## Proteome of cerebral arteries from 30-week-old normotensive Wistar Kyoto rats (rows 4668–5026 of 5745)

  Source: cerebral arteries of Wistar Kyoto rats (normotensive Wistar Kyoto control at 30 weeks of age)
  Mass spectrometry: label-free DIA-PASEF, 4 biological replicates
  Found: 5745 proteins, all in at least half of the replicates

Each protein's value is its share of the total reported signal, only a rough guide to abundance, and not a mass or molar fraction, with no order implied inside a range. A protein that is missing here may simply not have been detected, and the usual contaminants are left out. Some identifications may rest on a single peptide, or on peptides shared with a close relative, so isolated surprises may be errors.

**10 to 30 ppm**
Acetoacetyl-CoA synthetase (Aacs); Bile salt export pump (Abcb11); Phosphatidylcholine translocator ABCB4 (Abcb4); ATP-binding cassette subfamily C member 4 (Abcc4); Acyl-CoA-binding domain-containing protein 5 (Acbd5); Acot3; Adam23; Adck1; Adgrg6; Alcohol dehydrogenase 1 (Adh1).
Proteasomal ubiquitin receptor ADRM1 (Adrm1); Afamin (Afm); Uncharacterized protein C11orf96 homolog (Ag2); Ago1; A-kinase anchor protein 13 (Akap13); Akr1b10; Akr1b8; Alg1; Polyunsaturated fatty acid 5-lipoxygenase (Alox5); Protein AMBP (Ambp).
AMP deaminase 1 (Ampd1); Anapc4; Anapc7; Ano8; Arginase-1 (Arg1); Arhgap31; Arhgap42; Arhgef10l; Arhgef18; Arhgef40.
Rho guanine nucleotide exchange factor 6 (Arhgef6); Beta-arrestin-2 (Arrb2); Ascc1; Bcl2-associated agonist of cell death (Bad); Bcas3; Dehydrogenase/reductase SDR family member 6 (Bdh2); Beclin-1 (Becn1); Biogenesis of lysosome-related organelles complex 1 subunit 6 (Bloc1s6); Bone morphogenetic protein receptor type-1A (Bmpr1a); Vesicle transport protein SEC20 (Bnip1).
Bromodomain-containing protein 2 (Brd2); Protein BUD31 homolog (Bud31); eIF5-mimic protein 1 (Bzw2); Cadps2; CaM kinase-like vesicle-associated protein (Camkv); Carmil1; Ccser2; H-2 class II histocompatibility antigen gamma chain (Cd74); Cdh10; Cdkn1c.
Chuk; Churc1; Cibar1; H(+)/Cl(-) exchange transporter 5 (Clcn5); C-type lectin domain family 2 member L (Clec2l); Chloride intracellular channel protein 2 (Clic2); Cmc2; Cmip; Cap-specific mRNA (nucleoside-2'-O-)-methyltransferase 1 (Cmtr1); Cnnm3.
Cnot3; Cntnap2; Cog5; Commd8; Coq10a; Complexin-1 (Cplx1); Cpxm1; Crlf3; Crocc; Macrophage colony-stimulating factor 1 receptor (Csf1r).
Cardiotrophin-1 (Ctf1); Ctla2a; Ctnnal1; Cutc; Cytochrome b-245 light chain (Cyba); Plasma membrane ascorbate-dependent reductase CYBRD1 (Cybrd1); Cyfip2; Cytochrome P450 4V2 (Cyp4v2); Cystm1; Dazap1.
Dcun1d2; ATP-dependent RNA helicase DDX39A (Ddx39a); Dimt1; Disks large homolog 2 (Dlg2); Dnajb14; Docking protein 1 (Dok1); Dpagt1; Diphthine--ammonia ligase (Dph6); Protein C-mannosyl-transferase DPY19L1 (Dpy19l1); Dystrophin-related protein 2 (Drp2).
Ebna1bp2; Ethylmalonyl-CoA decarboxylase (Echdc1); Extracellular matrix protein 1 (Ecm1); Augurin (Ecrg4); Egl nine homolog 1 (Egln1); Beta-enolase (Eno3); Alpha-endosulfine (Ensa); ENSRNOG00000064457; Transmembrane protein 107 (ENSRNOG00000067865); Exd2.
Exocyst complex component 3 (Exoc3); Exocyst complex component 6 (Exoc6); Tissue factor (F3); Fbf1; Fgfr3; Dimethylaniline monooxygenase [N-oxide-forming] 4 (Fmo4); Foxk1; Gabpa; N-acetylgalactosamine kinase (Galk2); Gapdh-ps17.
Gbp5; Gdap1l1; Mannose-1-phosphate guanylyltransferase regulatory subunit alpha (Gmppa); Guanine nucleotide-binding protein subunit alpha-12 (Gna12); Bifunctional UDP-N-acetylglucosamine 2-epimerase/N-acetylmannosamine kinase (Gne); Golgin subfamily A member 7 (Golga7); Pancreatic secretory granule membrane major glycoprotein GP2 (Gp2); Glycerophosphocholine phosphodiesterase GPCPD1 (Gpcpd1); Neuronal membrane glycoprotein M6-b (Gpm6b); G-protein coupled receptor 37-like 1 (Gpr37l1).
Gpt2; Gstm6; General transcription factor IIF subunit 1 (Gtf2f1); Intracellular hyaluronan-binding protein 4 (Habp4); Hba-a1; Hddc3; Heca; Hepacam; Hephaestin (Heph); Homocysteine-responsive endoplasmic reticulum-resident ubiquitin-like domain member 2 protein (Herpud2).
Adenosine 5'-monophosphoramidase HINT3 (Hint3); Isopentenyl-diphosphate Delta-isomerase 1 (Idi1); Ifi47; Intraflagellar transport protein 46 homolog (Ift46); Insulin-like growth factor-binding protein 6 (Igfbp6); Interleukin-18 (Il18); Ints4; Ipo11-ps1; Ipo4; Iqgap2.
Irak4; Irf2; Pre-mRNA-splicing factor ISY1 homolog (Isy1); Itga2; Itprip; Jupiter microtubule associated homolog 2 (Jpt2); Kinesin heavy chain isoform 5C (Kif5c); KIF-binding protein (Kifbp); L3hypdh; Lama1.
Lysosomal-associated transmembrane protein 4A (Laptm4a); Lysosomal acid lipase/cholesteryl ester hydrolase (Lipa); Lmbrd2; RCG29233 (LOC102546572); LOC103691563; LOC679383; Loxl3; Lrrc20; Lsp1; Lyst.
Leucine zipper putative tumor suppressor 2 (Lzts2); Man1a1; Dual specificity mitogen-activated protein kinase kinase 7 (Map2k7); Target of rapamycin complex 2 subunit MAPKAP1 (Mapkap1); Matn2; Mboat7; Mettl14; Mettl16; Mib1; Calcium uptake protein 2, mitochondrial (Micu2).
Mitochondrial dynamics protein MID51 (Mief1); Ubiquitin carboxyl-terminal hydrolase MINDY-1 (Mindy1); Multiple inositol polyphosphate phosphatase 1 (Minpp1); Muskelin (Mkln1); Mlc1; Mlf2; Mmaa; Mmp17; MAGUK p55 subfamily member 2 (Mpp2); Mrpl1.
Mrpl32; Mrpl55; Mrps18b; Small ribosomal subunit protein mS26 (Mrps26); Msto1; Metallothionein-2 (Mt2); Mta3; Transcription termination factor 2, mitochondrial (Mterf2); Mtfp1; Mtg1.
Mxra7; Unconventional myosin-IXa (Myo9a); Unconventional myosin-IXb (Myo9b); Nckap1l; Nckipsd; Nelfa; Nelfb; Nelfcd; Nfkbie; Nhs.
Nmnat1; Nmnat3; Glycylpeptide N-tetradecanoyltransferase 1 (Nmt1); Neurogenic locus notch homolog protein 1 (Notch1); Glucocorticoid receptor (Nr3c1); Neurotrimin (Ntm); Nudt12; Nuclear pore complex protein Nup50 (Nup50); Protein O-GlcNAcase (Oga); Opioid-binding protein/cell adhesion molecule (Opcml).
Osbpl8; Prolyl 3-hydroxylase 2 (P3h2); Platelet-activating factor acetylhydrolase 2, cytoplasmic (Pafah2); InaD-like protein (Patj); Pbrm1; Pcif1; Pyruvate dehydrogenase E1 component subunit alpha, somatic form, mitochondrial (Pdha1); PDZ domain-containing protein 2 (Pdzd2); Geranylgeranyl transferase type-1 subunit beta (Pggt1b); Phosphatase and actin regulator 2 (Phactr2).
Phytanoyl-CoA hydroxylase-interacting protein-like (Phyhipl); Pi16; Phosphatidylinositol 4-phosphate 5-kinase type-1 alpha (Pip5k1a); 1-phosphatidylinositol 4,5-bisphosphate phosphodiesterase epsilon-1 (Plce1); Plekhf2; Plxna1; Pmp2; Pnkd; Patatin-like phospholipase domain-containing protein 2 (Pnpla2); Protein O-linked-mannose beta-1,4-N-acetylglucosaminyltransferase 2 (Pomgnt2).
Amidophosphoribosyltransferase (Ppat); Ppil4; Serine/threonine-protein phosphatase 2A 55 kDa regulatory subunit B delta isoform (Ppp2r2d); Ppp6r2; Prex1; Protein kinase C epsilon type (Prkce); Serine/threonine-protein kinase D2 (Prkd2); Prkrip1; Prmt9; Major prion protein (Prnp).
Prorsd1; Pre-mRNA-splicing factor 38B (Prpf38b); Proline-rich transmembrane protein 2 (Prrt2); 26S proteasome non-ATPase regulatory subunit 10 (Psmd10); Psmg1; Pstpip1; Phosphatidylinositol 3,4,5-trisphosphate 3-phosphatase and dual-specificity protein phosphatase PTEN (Pten); Protein tyrosine phosphatase type IVA 2 (Ptp4a2); Ptpru; Ptrh2.
Pusl1; Qng1; Qrich1; Ras-related protein Rab-3B (Rab3b); Rab42; Ras-related protein Rab-9A (Rab9a); Geranylgeranyl transferase type-2 subunit alpha (Rabggta); Rasal2; Rbm6; Reep1.
Reep2; Rem1; Reticulophagy regulator 2 (Retreg2); Regulator of G-protein signaling 7 (Rgs7); Ripk1; Regulator of microtubule dynamics protein 2 (Rmdn2); Ribonuclease 4 (Rnase4); Zinc finger protein 183 (Rnf113a2); E3 ubiquitin-protein ligase RNF13 (Rnf13); E3 ubiquitin-protein ligase RNF181 (Rnf181).
E3 ubiquitin-protein ligase RNF187 (Rnf187); Rngtt; mRNA cap guanine-N(7) methyltransferase (Rnmt); Rpl7-ps3; Ras-related GTP-binding protein B (RragB); Rrm1; Rrm2b; Rano class II histocompatibility antigen, D-1 beta chain (RT1-Db1); Safb2; Sat2.
Neuroendocrine protein 7B2 (Scg5); Scyl2; Serine dehydratase-like (Sdsl); Sec24a; Serpinf1; SH3-containing GRB2-like protein 3-interacting protein 1 (Sgip1); SH3 domain-binding protein 1 (Sh3bp1); Sh3pxd2a; Solute carrier family 12 member 9 (Slc12a9); Mitochondrial glutamate carrier 2 (Slc25a18).
Mitochondrial thiamine pyrophosphate carrier (Slc25a19); Kidney mitochondrial carrier protein 1 (Slc25a30); Equilibrative nucleoside transporter 1 (Slc29a1); Vesicular inhibitory amino acid transporter (Slc32a1); Zinc transporter ZIP6 (Slc39a6); Sodium-driven chloride bicarbonate exchanger (Slc4a10); Slc7a14; Solute carrier organic anion transporter family member 2B1 (Slco2b1); Smarca2; SWI/SNF-related matrix-associated actin-dependent regulator of chromatin subfamily A member 4 (Smarca4).
Smarcd3; SWI/SNF-related matrix-associated actin-dependent regulator of chromatin subfamily E member 1 (Smarce1); SNARE-associated protein Snapin (Snapin); Snw1; Snx14; Snx30; Son; Sp100; Spred1; Srbd1.
Splicing regulatory glutamine/lysine-rich protein 1 (Srek1); Signal transducer and activator of transcription 5B (Stat5b); Starch-binding domain-containing protein 1 (Stbd1); Stxbp4; Supt4h1; Synaptotagmin-like protein 4 (Sytl4); SUZ RNA-binding domain-containing (Szrd1); Tcof1; Tek; Tfcp2.
Tuftelin-interacting protein 11 (Tfip11); Mitochondrial import inner membrane translocase subunit Tim10 B (Timm10b); Complex I assembly factor TIMMDC1, mitochondrial (Timmdc1); Metalloproteinase inhibitor 2 (Timp2); Tm7sf2; Endosomal/lysosomal proton channel TMEM175 (Tmem175); Tmf1; Tnpo2; Tns3; Tp53bp1.
Tradd; Trim5; Trnt1; Transient receptor potential cation channel subfamily V member 2 (Trpv2); Ttc13; Txlna; Ubiquitin/ISG15-conjugating enzyme E2 L6 (Ube2l6); Ubiquitin-like domain-containing CTD phosphatase 1 (Ublcp1); Ufm1-specific protease 2 (Ufsp2); Uqcrb.
Usp13; Usp25; Usp3; Usp8; Vesicle-associated membrane protein 1 (Vamp1); Vamp4; von Hippel-Lindau disease tumor suppressor (Vhl); Vitamin K epoxide reductase complex subunit 1-like protein 1 (Vkorc1l1); Vps18; Vps37c.
Vps41; Vps8; WD repeat-containing protein 18 (Wdr18); WD repeat-containing protein 7 (Wdr7); Xanthine dehydrogenase/oxidase (Xdh); Protein YIPF4 (Yipf4); Zbtb16; Zc3h4; AN1-type zinc finger protein 2B (Zfand2b).